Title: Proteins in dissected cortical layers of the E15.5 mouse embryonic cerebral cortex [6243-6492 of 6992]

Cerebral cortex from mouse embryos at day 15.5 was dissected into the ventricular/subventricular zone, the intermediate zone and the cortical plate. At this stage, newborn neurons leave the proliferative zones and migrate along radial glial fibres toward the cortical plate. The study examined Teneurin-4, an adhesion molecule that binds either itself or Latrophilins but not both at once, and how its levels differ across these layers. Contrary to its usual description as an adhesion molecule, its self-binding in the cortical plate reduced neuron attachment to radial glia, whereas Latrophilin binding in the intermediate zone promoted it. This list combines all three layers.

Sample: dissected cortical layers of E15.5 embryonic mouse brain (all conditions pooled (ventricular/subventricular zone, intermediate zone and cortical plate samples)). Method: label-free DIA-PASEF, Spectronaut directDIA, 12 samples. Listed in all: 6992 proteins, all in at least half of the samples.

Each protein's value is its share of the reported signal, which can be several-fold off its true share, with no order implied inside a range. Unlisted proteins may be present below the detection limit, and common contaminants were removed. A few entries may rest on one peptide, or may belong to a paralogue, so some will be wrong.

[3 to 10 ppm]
Abca3; Abcc8; Abhd17b; Abhd4; Abitram; Acsbg3; Acvr1; Acvr1b; Adgrb3; Ankrd11; Anxa4; Ap4m1; Ap4s1.
Appbp2; Arfgef2; Arhgef25; Arl4c; Asb6; Atg4c; Atp2b3; Atp6v1g2; B4galnt4; B4galt7; Bbs7; BC004004; Bltp1.
Brinp2; Carmil1; Ccdc32; Ccp110; Cdkn2c; Cep170b; Cers1; Clstn2; Cluap1; Cmss1; COA4; Coq5; Coq6.
Crcp; Crtc2; Dcaf11; Dcp2; Ddx11; Ddx28; Dennd2a; Dennd5b; Desi2; Dis3l; Dmxl1; Dna2; Dnajc16.
Dnase2; Dner; Dusp3; E2f1; Ebag9; Ecscr; Eogt; Ephb4; Erich1; Esf1; Ext1; Fam234a; Fars2.
Fbxo11; Fbxo38; Fbxo41; Fer; Foxo3; Fsaf1; Fstl1; Gabpb1; Galnt16; Galnt7; Gcc2; Gdpgp1; Glrx2.
Gsn; Gtf2h4; Gtpbp10; Gusb; Hdac10; Helz; Homer2; Hs6st2; Hsf1; Ift74; Kat2a; Kcnab2; Kcnd3.
Kctd17; Klhdc3; Limk2; Lipt1; Lmbrd1; Lpl; Lrfn3; Lsr; Lztr1; Macir; Malsu1; Map2k3; Mcf2l.
Mcl1; Mcm3ap; Med13; Med13l; Med19; Med29; Micu3; Mlxip; Mlycd; Mocs1; Mon1a; Mpp1; Mpv17.
Mrpl33; Mrpl54; Mtmr4; Mtss2; Mttp; Myt1l; Naf1; Ncor1; Ndc80; Ndor1; Nedd1; Nedd9; Neto2.
Nkap; Nol7; Notch2; Nr2e1; Nsun4; Nudt19; Nupl2; Pabir1; Pan2; Paqr3; Pdf; Pex12; Phkb.
Phospho2; Pik3cd/Pik3cb; Plekhm2; Plk1; Pogk; Pold4; Polr1b; Ppp1r12b; Ppp1r14a; Prdm2; Prkab2; Prmt9; Prodh.
Prr14; Ptgis; Pus3; Pwwp2a; Q80X32 (UPF0461 protein C5orf24 homolog); Qpctl; Rab34; Racgap1; Rangrf; Rbfox3; Rbm34; Rgs3; Rictor.
Rint1; Rnf11; Rnf187; Rras; Rtn4r; Rufy2; Rxra; S1pr1; Samd4a; Sema4b; Sema4d; Septin10; Sfxn2.
Sgpp1; Sh3rf1; Shisa6; Sil1; Slain1; Slc29a2; Slc30a1; Smc6; Smg8; Snip1; Snrk; Snupn; Spout1.
Spred2; Spry2; Ssh1; Stard3; Stat2; Stat3; Ston1; Stx18; Sun1; Sv2b; Syt6; Tbc1d19; Tbc1d20.
Tbc1d22a; Tbc1d22b; Tbc1d25; Tbc1d4; Thap12; Tipin; Tk1; Tle4; Tm7sf2; Tmco6; Tmem129; Tmem254; Tmem259.
Tmem94; Tmem97; Tns3; Trim59; Trmt10a; Tro; Trp53rka; Ttc21b; Ttf2; Tyw3; Ube2t; Usp29; Ust.
Utp11; Uvssa; Vash2; Vps9d1; Wdr3; Wdr46; Yae1d1; Yipf6; Yod1; Zer1; Zfp292; Zfp444; Zfp869.
Znf48; Znf629; Znf687.